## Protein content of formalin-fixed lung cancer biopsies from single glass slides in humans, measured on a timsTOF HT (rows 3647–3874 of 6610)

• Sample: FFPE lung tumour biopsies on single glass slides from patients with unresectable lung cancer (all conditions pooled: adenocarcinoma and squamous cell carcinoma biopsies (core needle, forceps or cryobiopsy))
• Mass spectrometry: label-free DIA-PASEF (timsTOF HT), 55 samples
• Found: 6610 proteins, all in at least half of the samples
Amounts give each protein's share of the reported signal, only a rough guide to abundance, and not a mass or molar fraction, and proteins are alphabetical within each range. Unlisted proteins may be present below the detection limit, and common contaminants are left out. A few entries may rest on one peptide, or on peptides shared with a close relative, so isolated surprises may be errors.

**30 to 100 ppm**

| Symbol | Name |
| --- | --- |
| AASS | Alpha-aminoadipic semialdehyde synthase, mitochondrial |
| ABCB6 | ATP-binding cassette sub-family B member 6 |
| ACE | Angiotensin-converting enzyme |
| ADAMTS4 | A disintegrin and metalloproteinase with thrombospondin motifs 4 |
| ADIRF | Adipogenesis regulatory factor |
| AGO2 | Protein argonaute-2 |
| AKR1C3 | Aldo-keto reductase family 1 member C3 |
| ALDH1L1 | Cytosolic 10-formyltetrahydrofolate dehydrogenase |
| ALG11 | GDP-Man:Man(3)GlcNAc(2)-PP-Dol alpha-1,2-mannosyltransferase |
| ANKRD22 | Ankyrin repeat domain-containing protein 22 |
| ANKS1A | Ankyrin repeat and SAM domain-containing protein 1A |
| APAF1 | Apoptotic protease-activating factor 1 |
| ARHGAP18 | Rho GTPase-activating protein 18 |
| ARHGAP35 | Rho GTPase-activating protein 35 |
| ARL2BP | ADP-ribosylation factor-like protein 2-binding protein |
| ASCC2 | Activating signal cointegrator 1 complex subunit 2 |
| ASPSCR1 | Tether containing UBX domain for GLUT4 |
| ATP6V0A2 | V-type proton ATPase 116 kDa subunit a 2 |
| AUP1 | Lipid droplet-regulating VLDL assembly factor AUP1 |
| BRD2 | Bromodomain-containing protein 2 |
| BRI3BP | BRI3-binding protein |
| C1QA | Complement C1q subcomponent subunit A |
| C5AR1 | C5a anaphylatoxin chemotactic receptor 1 |
| CAB39 | Calcium-binding protein 39 |
| CANT1 | Soluble calcium-activated nucleotidase 1 |
| CAPN7 | Calpain-7 |
| CAPNS2 | Calpain small subunit 2 |
| CD8A | T-cell surface glycoprotein CD8 alpha chain |
| CDA | Cytidine deaminase |
| CDC16 | Cell division cycle protein 16 homolog |
| CDC42EP5 | Cdc42 effector protein 5 |
| CDK5 | Cyclin-dependent kinase 5 |
| CLC | Galectin-10 |
| CLYBL | Citramalyl-CoA lyase, mitochondrial |
| CMPK2 | UMP-CMP kinase 2, mitochondrial |
| CMTM6 | CKLF-like MARVEL transmembrane domain-containing protein 6 |
| CNNM3 | Metal transporter CNNM3 |
| CNOT3 | CCR4-NOT transcription complex subunit 3 |
| CNOT7 | CCR4-NOT transcription complex subunit 7 |
| COG1 | Conserved oligomeric Golgi complex subunit 1 |
| COG6 | Conserved oligomeric Golgi complex subunit 6 |
| COL11A1 | Collagen alpha-1(XI) chain |
| COPS2 | COP9 signalosome complex subunit 2 |
| COPS7B | COP9 signalosome complex subunit 7b |
| CPSF4 | Cleavage and polyadenylation specificity factor subunit 4 |
| CRBN | Protein cereblon |
| CSPG4 | Chondroitin sulfate proteoglycan 4 |
| CTDSP1 | Carboxy-terminal domain RNA polymerase II polypeptide A small phosphatase 1 |
| CTDSPL2 | CTD small phosphatase-like protein 2 |
| CTSL | Procathepsin L |
| CWF19L1 | CWF19-like protein 1 |
| CYB5R2 | NADH-cytochrome b5 reductase 2 |
| DCTPP1 | dCTP pyrophosphatase 1 |
| DHRS7B | Dehydrogenase/reductase SDR family member 7B |
| DHX16 | Pre-mRNA-splicing factor ATP-dependent RNA helicase DHX16 |
| DHX29 | ATP-dependent RNA helicase DHX29 |
| DIAPH1 | Protein diaphanous homolog 1 |
| DIAPH2 | Protein diaphanous homolog 2 |
| DIPK2A | Divergent protein kinase domain 2A |
| DNAJB4 | DnaJ homolog subfamily B member 4 |
| DNAJC11 | DnaJ homolog subfamily C member 11 |
| DNPH1 | 5-hydroxymethyl-dUMP N-hydrolase |
| EDC3 | Enhancer of mRNA-decapping protein 3 |
| EFL1 | Elongation factor-like GTPase 1 |
| EFNB1 | Ephrin-B1 |
| EIF2B3 | Translation initiation factor eIF2B subunit gamma |
| EPDR1 | Mammalian ependymin-related protein 1 |
| ESRP2 | Epithelial splicing regulatory protein 2 |
| EXOC7 | Exocyst complex component 7 |
| F9 | Coagulation factor IX |
| FAM114A2 | Protein FAM114A2 |
| FBXO22 | F-box only protein 22 |
| FKBP7 | Peptidyl-prolyl cis-trans isomerase FKBP7 |
| FNDC3A | Fibronectin type-III domain-containing protein 3A |
| GABARAPL2 | Gamma-aminobutyric acid receptor-associated protein-like 2 |
| GBP5 | Guanylate-binding protein 5 |
| GGA2 | ADP-ribosylation factor-binding protein GGA2 |
| GOLGA3 | Golgin subfamily A member 3 |
| GPD1L | Glycerol-3-phosphate dehydrogenase 1-like protein |
| GSPT1 | Eukaryotic peptide chain release factor GTP-binding subunit ERF3A |
| GUCY1B1 | Guanylate cyclase soluble subunit beta-1 |
| HAPLN1 | Hyaluronan and proteoglycan link protein 1 |
| HBS1L | HBS1-like protein |
| HECTD1 | E3 ubiquitin-protein ligase HECTD1 |
| HECTD3 | E3 ubiquitin-protein ligase HECTD3 |
| HELZ2 | 3'-5' exoribonuclease HELZ2 |
| HNMT | Histamine N-methyltransferase |
| HOOK1 | Protein Hook homolog 1 |
| HSPB6 | Heat shock protein beta-6 |
| IAH1 | Isoamyl acetate-hydrolyzing esterase 1 homolog |
| IFI35 | Interferon-induced 35 kDa protein |
| IGLV3-9 | Immunoglobulin lambda variable 3-9 |
| IL1RAP | Interleukin-1 receptor accessory protein |
| IMPACT | Protein IMPACT |
| INTS13 | Integrator complex subunit 13 |
| IRAG2 | Inositol 1,4,5-triphosphate receptor associated 2 |
| ITGAL | Integrin alpha-L |
| KIAA2013 | Uncharacterized protein KIAA2013 |
| KLC4 | Kinesin light chain 4 |
| LFNG | Beta-1,3-N-acetylglucosaminyltransferase lunatic fringe |
| LIG4 | DNA ligase 4 |
| LSR | Lipolysis-stimulated lipoprotein receptor |
| MAD1L1 | Mitotic spindle assembly checkpoint protein MAD1 |
| MAP2 | Microtubule-associated protein 2 |
| MAP3K4 | Mitogen-activated protein kinase kinase kinase 4 |
| METTL13 | eEF1A lysine and N-terminal methyltransferase |
| MIPEP | Mitochondrial intermediate peptidase |
| MISP | Mitotic interactor and substrate of PLK1 |
| MMP1 | Interstitial collagenase |
| MOV10 | Helicase MOV-10 |
| MRPL21 | Large ribosomal subunit protein bL21m |
| MT-CYB | Cytochrome b |
| MYL10 | Myosin regulatory light chain 10 |
| NCALD | Neurocalcin-delta |
| NEK7 | Serine/threonine-protein kinase Nek7 |
| NELFA | Negative elongation factor A |
| NELFE | Negative elongation factor E |
| NFS1 | Cysteine desulfurase |
| NOB1 | RNA-binding protein NOB1 |
| NOL11 | Nucleolar protein 11 |
| NT5C2 | Cytosolic purine 5'-nucleotidase |
| NT5C3A | Cytosolic 5'-nucleotidase 3A |
| NUDCD1 | NudC domain-containing protein 1 |
| OGFR | Opioid growth factor receptor |
| OSBPL9 | Oxysterol-binding protein-related protein 9 |
| OTUD6B | Deubiquitinase OTUD6B |
| PAAF1 | Proteasomal ATPase-associated factor 1 |
| PARD3 | Partitioning defective 3 homolog |
| PFAS | Phosphoribosylformylglycinamidine synthase |
| PIH1D1 | PIH1 domain-containing protein 1 |
| PIP4P1 | Type 1 phosphatidylinositol 4,5-bisphosphate 4-phosphatase |
| PLCD1 | 1-phosphatidylinositol 4,5-bisphosphate phosphodiesterase delta-1 |
| PLTP | Phospholipid transfer protein |
| PLVAP | Plasmalemma vesicle-associated protein |
| PODXL | Podocalyxin |
| POLR1A | DNA-directed RNA polymerase I subunit RPA1 |
| POLR2I | DNA-directed RNA polymerase II subunit RPB9 |
| PON1 | Serum paraoxonase/arylesterase 1 |
| POU2F1 | POU domain, class 2, transcription factor 1 |
| PPM1F | Protein phosphatase 1F |
| PPP3CB | Serine/threonine-protein phosphatase 2B catalytic subunit beta isoform |
| PPP4R2 | Serine/threonine-protein phosphatase 4 regulatory subunit 2 |
| PRKAB1 | 5'-AMP-activated protein kinase subunit beta-1 |
| PRKCB | Protein kinase C beta type |
| PRPF38B | Pre-mRNA-splicing factor 38B |
| PSMD10 | 26S proteasome non-ATPase regulatory subunit 10 |
| PSME4 | Proteasome activator complex subunit 4 |
| PSPH | Phosphoserine phosphatase |
| PSTPIP2 | Proline-serine-threonine phosphatase-interacting protein 2 |
| PTPN11 | Tyrosine-protein phosphatase non-receptor type 11 |
| QSOX2 | Sulfhydryl oxidase 2 |
| RAB27B | Ras-related protein Rab-27B |
| RABGAP1 | Rab GTPase-activating protein 1 |
| RABGGTB | Geranylgeranyl transferase type-2 subunit beta |
| RARRES2 | Retinoic acid receptor responder protein 2 |
| RBM42 | RNA-binding protein 42 |
| RBM47 | RNA-binding protein 47 |
| RBM6 | RNA-binding protein 6 |
| RGCC | Regulator of cell cycle RGCC |
| RGS14 | Regulator of G-protein signaling 14 |
| RPS19BP1 | Active regulator of SIRT1 |
| RRP15 | RRP15-like protein |
| SAP30BP | SAP30-binding protein |
| SCEL | Sciellin |
| SDK1 | Protein sidekick-1 |
| SEPTIN8 | Septin-8 |
| SGCD | Delta-sarcoglycan |
| SLC35B2 | Adenosine 3'-phospho 5'-phosphosulfate transporter 1 |
| SLU7 | Pre-mRNA-splicing factor SLU7 |
| SMG8 | Nonsense-mediated mRNA decay factor SMG8 |
| SNX30 | Sorting nexin-30 |
| SORT1 | Sortilin |
| SPAST | Spastin |
| SSU72 | RNA polymerase II subunit A C-terminal domain phosphatase SSU72 |
| STK25 | Serine/threonine-protein kinase 25 |
| STRIP1 | Striatin-interacting protein 1 |
| STX11 | Syntaxin-11 |
| STXBP3 | Syntaxin-binding protein 3 |
| SYK | Tyrosine-protein kinase SYK |
| SYNPO2 | Synaptopodin-2 |
| SYNRG | Synergin gamma |
| TAF7 | Transcription initiation factor TFIID subunit 7 |
| TBRG4 | FAST kinase domain-containing protein 4 |
| TIMM21 | Mitochondrial import inner membrane translocase subunit Tim21 |
| TJAP1 | Tight junction-associated protein 1 |
| TK2 | Thymidine kinase 2, mitochondrial |
| TMEM115 | Transmembrane protein 115 |
| TMEM128 | Transmembrane protein 128 |
| TMF1 | TATA element modulatory factor |
| TMLHE | Trimethyllysine dioxygenase, mitochondrial |
| TNPO3 | Transportin-3 |
| TNS2 | Tensin-2 |
| TRAFD1 | TRAF-type zinc finger domain-containing protein 1 |
| TRIM3 | Tripartite motif-containing protein 3 |
| TRIP12 | E3 ubiquitin-protein ligase TRIP12 |
| TRIP6 | Thyroid receptor-interacting protein 6 |
| TTC1 | Tetratricopeptide repeat protein 1 |
| TUBA8 | Tubulin alpha-8 chain |
| UBAC2 | Ubiquitin-associated domain-containing protein 2 |
| UBE2O | (E3-independent) E2 ubiquitin-conjugating enzyme |
| UBQLN2 | Ubiquilin-2 |
| UBQLN4 | Ubiquilin-4 |
| UBXN6 | UBX domain-containing protein 6 |
| UNC119B | Protein unc-119 homolog B |
| USE1 | Vesicle transport protein USE1 |
| USP11 | Ubiquitin carboxyl-terminal hydrolase 11 |
| USP3 | Ubiquitin carboxyl-terminal hydrolase 3 |
| USP47 | Ubiquitin carboxyl-terminal hydrolase 47 |
| VPS13C | Intermembrane lipid transfer protein VPS13C |
| VPS35L | VPS35 endosomal protein-sorting factor-like |
| VPS39 | Vam6/Vps39-like protein |
| VPS4B | Vacuolar protein sorting-associated protein 4B |
| VTI1A | Vesicle transport through interaction with t-SNAREs homolog 1A |
| WDR3 | WD repeat-containing protein 3 |
| WDR44 | WD repeat-containing protein 44 |
| WDR46 | WD repeat-containing protein 46 |
| WDR5 | WD repeat-containing protein 5 |
| WDR70 | WD repeat-containing protein 70 |
| WDR81 | WD repeat-containing protein 81 |
| XPC | DNA repair protein complementing XP-C cells |
| XRCC4 | DNA repair protein XRCC4 |
| YIPF4 | Protein YIPF4 |
| YTHDC1 | YTH domain-containing protein 1 |
| ZCCHC10 | Zinc finger CCHC domain-containing protein 10 |
| ZMYM2 | Zinc finger MYM-type protein 2 |
| ZMYND8 | MYND-type zinc finger-containing chromatin reader ZMYND8 |
| ZNF622 | Cytoplasmic 60S subunit biogenesis factor ZNF622 |
| ZZEF1 | Zinc finger ZZ-type and EF-hand domain-containing protein 1 |